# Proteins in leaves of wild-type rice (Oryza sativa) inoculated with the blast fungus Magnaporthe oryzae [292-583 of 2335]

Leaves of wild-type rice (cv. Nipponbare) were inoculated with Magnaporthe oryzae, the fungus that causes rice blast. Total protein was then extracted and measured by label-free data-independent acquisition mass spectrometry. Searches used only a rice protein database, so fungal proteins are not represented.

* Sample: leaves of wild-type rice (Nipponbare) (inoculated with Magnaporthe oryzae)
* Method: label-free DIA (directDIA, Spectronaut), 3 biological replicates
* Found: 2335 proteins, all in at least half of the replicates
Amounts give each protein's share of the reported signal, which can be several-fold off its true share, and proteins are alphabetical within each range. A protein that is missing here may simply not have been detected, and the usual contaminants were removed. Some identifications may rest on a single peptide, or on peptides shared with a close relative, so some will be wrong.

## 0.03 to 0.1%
4CL4 (4-coumarate--CoA ligase 4) [Q67W82]; 4CLL1 (4-coumarate--CoA ligase-like 1) [Q0DV32]; 4CLL4 (4-coumarate--CoA ligase-like 4) [Q10S72]; 60SP0 (Large ribosomal subunit protein uL10) [P41095]; ABCG40 (ABC transporter G family member 40) [Q8GU85]; ABCG41 (ABC transporter G family member 41) [Q8GU83]; ABCG43 (ABC transporter G family member 43) [Q8GU86]; ABCG48 (ABC transporter G family member 48) [Q8GU84]; ACA10 (Calcium-transporting ATPase 10, plasma membrane-type) [Q2QMX9]; ACC1 (Acetyl-CoA carboxylase 1) [Q8S6N5]; ACLA-2 (ATP-citrate synthase alpha chain protein 2) [Q2QZ86]; ADI1 (Ferredoxin-1, chloroplastic) [Q0J8M2]; AGO1A (Protein argonaute 1A) [Q6EU14]; AIP1/AIP2 (DEAD-box ATP-dependent RNA helicase 56) [Q0JM17]; ALDH5F1 (Succinate-semialdehyde dehydrogenase, mitochondrial) [B9F3B6]; ALS1 (Acetolactate synthase 1, chloroplastic) [Q6K2E8].
AMI1 (Amidase 1) [Q7XTK3]; APX1 (L-ascorbate peroxidase 1, cytosolic) [Q10N21]; APX4 (Probable L-ascorbate peroxidase 4, peroxisomal) [Q6ZJJ1]; ARG1 (Arginase 1, mitochondrial) [Q7X7N2]; ARP4 (Actin-related protein 4) [Q6ZJW9]; ASB2 (Anthranilate synthase beta subunit 2, chloroplastic) [Q764B9]; ATPB (ATP synthase subunit beta, mitochondrial) [Q01859]; BGLU12 (Beta-glucosidase 12) [Q7XKV4]; BGLU22 (Beta-glucosidase 22) [Q60DX8]; BGLU4 (Beta-glucosidase 4) [Q5N863]; C4HL (Trans-cinnamate 4-monooxygenase) [Q5W6F1]; CATC (Catalase isozyme C) [Q10S82]; CHS1 (Chalcone synthase 1) [Q2R3A1]; Cht11 (Chitinase 11) [Q10S66]; CLPC1 (Chaperone protein ClpC1, chloroplastic) [Q7F9I1]; CM-LOX1 (Lipoxygenase 7, chloroplastic) [P38419].
CPX (Oxygen-dependent coproporphyrinogen-III oxidase, chloroplastic) [Q7XPL2]; CRO1 (Calreticulin) [Q9SLY8]; CYP71P1 (Tryptamine 5-hydroxylase) [Q2QUC5]; CYP74A2 (Allene oxide synthase 2) [Q7XYS3]; D2HGDH (Probable D-2-hydroxyglutarate dehydrogenase, mitochondrial) [Q7XI14]; DAHPS1 (Phospho-2-dehydro-3-deoxyheptonate aldolase 1, chloroplastic) [Q75LR2]; DBB1 (DNA damage-binding protein 1) [Q6L4S0]; DHAR1 (Probable glutathione S-transferase DHAR1, cytosolic) [Q65XA0]; ETFA (Electron transfer flavoprotein subunit alpha, mitochondrial) [Q75LJ3]; EXPA2 (Expansin-A2) [Q40636]; FLO7 (2-oxoadipate dioxygenase/decarboxylase, chloroplastic/amyloplastic) [Q337M4]; GABA-T (Probable gamma-aminobutyrate transaminase 4) [Q6ZH29]; GATA (Glutamyl-tRNA(Gln) amidotransferase subunit A, chloroplastic/mitochondrial) [Q7X8Z8]; GDH2 (Glutamate dehydrogenase 2, mitochondrial) [Q33E23]; GLO5 (Glycolate oxidase 5) [Q6YT73]; GRXC6 (Glutaredoxin-C6) [P55142].
GRXS11 (Monothiol glutaredoxin-S11) [Q0IWL9]; GSTF2 (Probable glutathione S-transferase GSTF2) [O82451]; HAK1 (Potassium transporter 1) [Q6VVA6]; HCAR (7-hydroxymethyl chlorophyll a reductase, chloroplastic) [Q7XTG7]; HCT1 (Hydroxycinnamoyltransferase 1) [Q0JBZ8]; HCT2 (Hydroxycinnamoyltransferase 2) [Q6K638]; HEMC (Porphobilinogen deaminase, chloroplastic) [Q6H6D2]; HIR1 (Hypersensitive-induced response protein 1) [Q6ZIV7]; IDI2 (Methylthioribose-1-phosphate isomerase) [Q0ITU1]; ILL1 (IAA-amino acid hydrolase ILR1-like 1) [Q8S9S4]; ILL7 (IAA-amino acid hydrolase ILR1-like 7) [Q8H3C9]; ISPH (4-hydroxy-3-methylbut-2-enyl diphosphate reductase, chloroplastic) [Q6AVG6]; LAC24 (Laccase-24) [Q2QUN2]; LFNR1 (Ferredoxin--NADP reductase, leaf isozyme 1, chloroplastic) [P41344]; LKHA4 (Leucine aminopeptidase) [Q84TA3]; LOC_Os03g02150 (AP-2 complex subunit alpha).
LOC_Os03g02260 (70 kDa heat shock protein); LOC_Os03g02690 (Dihydrodipicolinate reductase, C-terminus family protein, expressed); LOC_Os03g05280 (Os03g0146000 protein); LOC_Os03g05730 (Cell division cycle protein 48, putative, expressed); LOC_Os03g05900 (FAD binding domain containing protein, expressed); LOC_Os03g06740 (Glutathione reductase); LOC_Os03g07570 (alanine--glyoxylate transaminase); LOC_Os03g07910 (Hydrolase, carbon-nitrogen family protein, expressed); LOC_Os03g09140 (Ras-related protein Rab-6A, putative, expressed); LOC_Os03g11050 (ADP-glucose pyrophosphorylase family protein, putative, expressed); LOC_Os03g11570 (Os03g0214600 protein); LOC_Os03g12890 (Branched-chain-amino-acid aminotransferase); LOC_Os03g14990 (Chorismate synthase); LOC_Os03g16950 (33 kDa secretory protein, putative, expressed); LOC_Os03g17310 (P-type Ca(2+) transporter); LOC_Os03g18510 (Eukaryotic translation initiation factor 2 alpha subunit family protein, expressed).
LOC_Os03g18850 (Os03g0300400 protein); LOC_Os03g19240 (4-coumarate--CoA ligase); LOC_Os03g19452 (Expressed protein); LOC_Os03g19580 (Expressed protein); LOC_Os03g19930 (Adenylosuccinate lyase); LOC_Os03g20100 (Small ribosomal subunit protein bS1c); LOC_Os03g20300 (Glucose-6-phosphate 1-dehydrogenase); LOC_Os03g21460 (hydroxyacylglutathione hydrolase); LOC_Os03g21720 (Os03g0335300 protein); LOC_Os03g21940 (Ribosomal protein L19); LOC_Os03g21950 (fumarate hydratase); LOC_Os03g22180 (60S ribosomal protein L18, putative, expressed); LOC_Os03g23950 (Beta-adaptin-like protein); LOC_Os03g24380 (Glutathione peroxidase); LOC_Os03g24580 (ER membrane protein complex subunit 4); LOC_Os03g24860 (Os03g0363500 protein).
LOC_Os03g27260 (40S ribosomal protein S6); LOC_Os03g27320 (Transthyretin family protein, expressed); LOC_Os03g29180 (Ubiquinone biosynthesis protein); LOC_Os03g29950 (Glucose-6-phosphate 1-dehydrogenase); LOC_Os03g34040 (Ribosomal protein S5 containing protein, expressed); LOC_Os03g38260 (Ribosomal protein L19); LOC_Os03g38950 (Expressed protein); LOC_Os03g45390 (glucan endo-1,3-beta-D-glucosidase); LOC_Os03g46340 (Os03g0666200 protein); LOC_Os03g48710 (Expressed protein); LOC_Os03g49580 (Eukaryotic peptide chain release factor subunit 1-2, putative, expressed); LOC_Os03g51240 (glucan endo-1,3-beta-D-glucosidase); LOC_Os03g52010 (Lecithin:cholesterol acyltransferase family protein, expressed); LOC_Os03g53950 (Strictosidine synthase family protein, expressed); LOC_Os03g54890 (60S ribosomal protein L13a-2, putative, expressed); LOC_Os03g55150 (Eukaryotic translation initiation factor 5A).
LOC_Os03g55280 (aspartate-semialdehyde dehydrogenase); LOC_Os03g55410 (Peroxidase); LOC_Os03g56670 (Photosystem I reaction center subunit III); LOC_Os03g58050 (40S ribosomal protein S18, putative, expressed); LOC_Os03g59020 (CCT-theta); LOC_Os03g59590 (Mitochondrial Rho GTPase); LOC_Os03g60530 (Ras-related protein ARA-3, putative, expressed); LOC_Os03g60550 (NEDD8-activating enzyme E1 regulatory subunit); LOC_Os03g61600 (phosphoribosylformylglycinamidine cyclo-ligase); LOC_Os03g62010 (Harpin-induced protein 1 containing protein, expressed); LOC_Os03g62250 (E3 ubiquitin-protein ligase RNF170); LOC_Os03g62370 (Os03g0840200 protein); LOC_Os03g62510 (FAD dependent oxidoreductase family protein, expressed); LOC_Os03g62600 (Os03g0843100 protein); LOC_Os03g62700 (non-specific protein-tyrosine kinase); LOC_Os10g01100 (non-specific serine/threonine protein kinase).
LOC_Os10g05069 (Alpha-mannosidase); LOC_Os10g06720 (Aldose 1-epimerase family protein, expressed); LOC_Os10g09990 (Glycosyltransferase); LOC_Os10g10990 (Transcription initiation factor IIF subunit alpha); LOC_Os10g11500 (Os10g0191300 protein); LOC_Os10g26050 (methionine--tRNA ligase); LOC_Os10g31820 (Glutamine synthetase, putative, expressed); LOC_Os10g32550 (Chaperonin CPN60-1, mitochondrial, putative, expressed); LOC_Os10g34930 (Os10g0491000 protein); LOC_Os10g35030 (IAP100, putative, expressed); LOC_Os10g35250 (Hydroxyproline-rich glycoprotein family protein, putative, expressed); LOC_Os10g35950 (Benzoyl-CoA:benzyl alcohol/phenylethanol benzoyltransferase, putative, expressed); LOC_Os10g35960 (Malic enzyme); LOC_Os10g36760 (Os10g0511400 protein); LOC_Os10g36780 (Prolyl carboxypeptidase like protein, putative, expressed); LOC_Os10g38700 (Glutathione S-transferase).
LOC_Os10g39100 (Os10g0535800 protein); LOC_Os10g42299 (Mitochondrial carnitine/acylcarnitine carrier, putative, expressed); LOC_Os11g02400 (Non-specific lipid-transfer protein); LOC_Os11g02424 (Expressed protein); LOC_Os11g02630 (Expressed protein); LOC_Os11g03730 (non-reducing end alpha-L-arabinofuranosidase); LOC_Os11g05050 (Stem-specific protein TSJT1, putative, expressed); LOC_Os11g05260 (Phosphoglycerate mutase family protein, expressed); LOC_Os11g07922 (Os11g0181700 protein); LOC_Os11g08300 (Aldehyde dehydrogenase); LOC_Os11g10520 (Alcohol dehydrogenase 2, putative, expressed); LOC_Os11g11990 (NB-ARC domain containing protein, expressed); LOC_Os11g13880 (Expressed protein); LOC_Os11g21990 (Expressed protein); LOC_Os11g24510 (Carboxypeptidase); LOC_Os11g24560 (Protein transport protein SEC23).
LOC_Os11g29190 (Small ribosomal subunit protein uS7c); LOC_Os11g29200 (Protein transport protein Sec24-like CEF, putative, expressed); LOC_Os11g31090 (Transferase family protein, putative, expressed); LOC_Os11g31530 (BRASSINOSTEROID INSENSITIVE 1-associated receptor kinase 1, putative); LOC_Os11g42500 (Dirigent protein); LOC_Os11g48040 (Mitochondrial carrier protein, expressed); LOC_Os12g05430 (60S ribosomal protein L26-1, putative, expressed); LOC_Os12g05650 (ACT domain-containing protein ACR); LOC_Os12g07110 (4-coumarate--CoA ligase); LOC_Os12g08760 (Carboxyvinyl-carboxyphosphonate phosphorylmutase, putative, expressed); LOC_Os12g08770 (Photosystem I reaction center subunit N, chloroplastic); LOC_Os12g09430 (Transposable element protein, putative, Transposase_28); LOC_Os12g10740 (non-specific serine/threonine protein kinase); LOC_Os12g12560 (NADP-dependent oxidoreductase P2, putative, expressed); LOC_Os12g13320 (argininosuccinate synthase); LOC_Os12g14070 (70 kDa heat shock protein).
LOC_Os12g16410 (Isoflavone reductase, putative, expressed); LOC_Os12g18900 (cysteine desulfurase); LOC_Os12g21798 (Small ribosomal subunit protein eS1); LOC_Os12g23180 (Os12g0420200 protein); LOC_Os12g24250 (Retrotransposon protein, putative, unclassified, expressed); LOC_Os12g25710 (proline--tRNA ligase); LOC_Os12g28270 (Amidohydrolase family protein, expressed); LOC_Os12g31800 (Os12g0502200 protein); LOC_Os12g33080 (2-oxoglutarate/malate translocator, chloroplast, putative, expressed); LOC_Os12g36194 (Nucleoside diphosphate kinase); LOC_Os12g36640 (Fiber protein Fb19, putative, expressed); LOC_Os12g37710 (Os12g0564400 protein); LOC_Os12g38120 (Os12g0568900 protein); LOC_Os12g38490 (GRAS family transcription factor containing protein, expressed); LOC_Os12g38750 (Purple acid phosphatase); LOC_Os12g40560 (FLK, putative, expressed).
LOC_Os12g41220 (Os12g0605400 protein); LOC_Os12g41500 (Sulfurtransferase); LOC_Os12g43440 (Os12g0630100 protein); LOC_Os12g44310 (carotenoid 9,10-dioxygenase); LTP (Non-specific lipid-transfer protein 1) [Q0IQK9]; MCCA (Methylcrotonoyl-CoA carboxylase subunit alpha, mitochondrial) [Q2QMG2]; MPK6 (Mitogen-activated protein kinase 6) [Q336X9]; MSRB3 (Peptide methionine sulfoxide reductase B3, chloroplastic) [Q6AUK5]; MST3 (Sugar transport protein MST3) [Q7EZD7]; NTRB (Thioredoxin reductase NTRB) [Q6ZFU6]; OPR7 (12-oxophytodienoate reductase 7) [Q6Z965]; Os01g0377700 (NPL4-like protein) [Q9AS33]; Os01g0962400 (Ubiquitin-fold modifier 1) [Q94DM8]; Os02g0139700 (Cycloartenol synthase) [Q6Z2X6]; Os02g0209000 (Putative coatomer subunit beta'-3) [Q6H8D6]; Os02g0739600 (Pyruvate dehydrogenase E1 component subunit alpha-1, mitochondrial) [Q6Z5N4].
Os02g0778400 (UMP-CMP kinase 4) [Q6K7H2]; Os03g0291500 (Asparagine synthetase [glutamine-hydrolyzing] 1) [Q10MX3]; Os03g0405900 (Probable nucleoredoxin 1-2) [Q7Y0F2]; Os03g0610650 (Serpin-ZXA) [Q75H81]; Os03g0610800 (Serpin-ZXB) [Q10GX0]; Os03g0708100 (Phytanoyl-CoA dioxygenase 1) [Q10E49]; Os03g0711400 (Coatomer subunit alpha-1) [Q9AUR8]; Os03g0733400 (Zinc finger BED domain-containing protein RICESLEEPER 2) [Q6AVI0]; Os03g0800700 (Thioredoxin H2-2) [Q851R5]; Os04g0338000 (Probable aldo-keto reductase 2) [Q7XT99]; Os04g0670200 (Oryzain beta chain) [P25777]; Os04g0674400 (Anamorsin homolog 1) [Q7XQ97]; Os05g0573700 (Ketol-acid reductoisomerase, chloroplastic) [Q65XK0]; Os06g0196300 (Peroxiredoxin Q, chloroplastic) [P0C5D5]; Os06g0245800 (Alanine--tRNA ligase, chloroplastic/mitochondrial) [B9FSH5]; Os06g0256500 (Glucose-6-phosphate isomerase, cytosolic B) [P42863].
Os06g0486800 (Formate dehydrogenase 1, mitochondrial) [Q9SXP2]; Os06g0675700 (Probable alpha-glucosidase Os06g0675700) [Q653V7]; Os07g0201100 (Coatomer subunit gamma-2) [Q6Z382]; Os07g0544800 (Oxygen-evolving enhancer protein 3, chloroplastic) [Q0D5P8]; Os07g0662500 (Elongation factor 1-beta) [P29545]; Os08g0231400 (Germin-like protein 8-12) [Q6ZCR3]; Os08g0242700 (ACT domain-containing protein DS12, chloroplastic) [Q0J709]; Os08g0327400 (Enoyl-[acyl-carrier-protein] reductase [NADH] 1, chloroplastic) [Q6Z0I4]; Os09g0277800 (Enoyl-[acyl-carrier-protein] reductase [NADH] 2, chloroplastic) [Q6H5J0]; Os10g0493600 (Alpha-galactosidase) [Q9FXT4]; Os11g0244800 (PHD finger protein ALFIN-LIKE 8) [Q2R837]; Os12g0183300 (3'(2'),5'-bisphosphate nucleotidase) [Q2QWT4]; OST1A (Dolichyl-diphosphooligosaccharide--protein glycosyltransferase subunit 1A) [Q0DJC5]; OST48 (Dolichyl-diphosphooligosaccharide--protein glycosyltransferase 48 kDa subunit) [Q6ZLK0]; PAE1 (Proteasome subunit alpha type-5) [Q9LSU1]; PAF1 (Proteasome subunit alpha type-1) [P52428].
PBD1 (Proteasome subunit beta type-2) [Q9LST6]; PDX12 (Probable pyridoxal 5'-phosphate synthase subunit PDX1.2) [Q8W3D0]; PETs (Polyprotein of EF-Ts, chloroplastic) [Q2QP54]; PHT1-8 (Probable inorganic phosphate transporter 1-8) [Q8H6G8]; PIOX (Alpha-dioxygenase PIOX) [Q2QRV3]; PIP2-1 (Probable aquaporin PIP2-1) [Q8H5N9]; PIP2-6 (Probable aquaporin PIP2-6) [Q7XLR1]; PLD2 (Phospholipase D alpha 2) [P93844]; POLD1 (DNA polymerase delta catalytic subunit) [Q9LRE6]; PORA (Protochlorophyllide reductase A, chloroplastic) [Q7XKF3]; PORB (Protochlorophyllide reductase B, chloroplastic) [Q8W3D9]; PPDK1 (Pyruvate, phosphate dikinase 1, chloroplastic) [Q6AVA8]; PPOX1 (Protoporphyrinogen oxidase, chloroplastic) [Q9AR38]; PRXIIF (Peroxiredoxin-2F, mitochondrial) [Q9SDD6]; PSB28 (Photosystem II reaction center PSB28 protein, chloroplastic) [Q0JG75]; PURA1 (Adenylosuccinate synthetase 1, chloroplastic) [Q10R17].
PURA2 (Adenylosuccinate synthetase 2, chloroplastic) [Q851S8]; RBP-L (RNA-binding protein L) [Q0J9Y2]; RCCR1 (Red chlorophyll catabolite reductase 1, chloroplastic) [Q338P6]; RCS1 (Cysteine synthase) [Q9XEA6]; RCS3 (Cysteine synthase) [Q9XEA8]; RIC1 (Ras-related protein RIC1) [P40392]; ROMT-15 (Tricin synthase 1) [Q9XGP7]; RPL9 (Large ribosomal subunit protein uL6) [P49210]; RPN2 (Dolichyl-diphosphooligosaccharide--protein glycosyltransferase subunit 2) [Q5N7W3]; RPS16A (Small ribosomal subunit protein uS9) [Q0IQF7]; RPS19A (Small ribosomal subunit protein eS19) [P40978]; RPS26 (Small ribosomal subunit protein eS26) [P49216]; SALT (Salt stress-induced protein) [Q0JMY8]; SAPK5 (Serine/threonine-protein kinase SAPK5) [Q7XKA8]; SBE1 (1,4-alpha-glucan-branching enzyme, chloroplastic/amyloplastic) [Q01401]; SDH2-1 (Succinate dehydrogenase [ubiquinone] iron-sulfur subunit 1, mitochondrial) [Q9S827].
SPL (Sphingosine-1-phosphate lyase) [Q52RG7]; SPP (Stromal processing peptidase, chloroplastic) [Q69TY5]; SPS2 (Probable sucrose-phosphate synthase 2) [B7F7B9]; STT3A (Dolichyl-diphosphooligosaccharide--protein glycosyltransferase subunit STT3A) [Q6F2Z1]; SYP121 (Syntaxin-121) [Q6F3B4]; TBP2 (26S proteasome regulatory subunit 4 homolog) [P46466]; THI1 (Thiamine thiazole synthase, chloroplastic) [Q7XXS4]; TOC75 (Protein TOC75, chloroplastic) [Q84Q83]; TPR3 (Protein TPR3) [Q10NY2]; TROL (Protein THYLAKOID RHODANESE-LIKE, chloroplastic) [Q6ETQ7]; TRS120 (Trafficking protein particle complex II-specific subunit 120 homolog) [Q0JBY9]; TRXH (Thioredoxin H1) [Q0D840]; TRXM (Thioredoxin M5, chloroplastic) [Q9ZP20]; TUBB1 (Tubulin beta-1 chain) [Q43594]; TUBB3 (Tubulin beta-3 chain) [Q40665]; UAM1 (UDP-arabinopyranose mutase 1) [Q8H8T0].
VDAC1 (Mitochondrial outer membrane protein porin 1) [Q6K548]; VLN5 (Villin-5) [Q0J716]; VTE1 (Probable tocopherol cyclase, chloroplastic) [Q6K7V6]; ZIP2 (Zinc transporter 2) [Q852F6].